Trypanosoma cruzi Reticulon-like protein (Tc00.1047053511517.37)

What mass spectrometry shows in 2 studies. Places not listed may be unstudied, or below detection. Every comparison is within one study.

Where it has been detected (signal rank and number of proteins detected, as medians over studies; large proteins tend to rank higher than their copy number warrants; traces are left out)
* epimastigotes  #330 of 7500 (1 study)
* amastigotes  #320 of 4700 (1 study)
* trypomastigotes  #310 of 3400 (1 study)
* cultured cells  #740 of 1900 (1 study)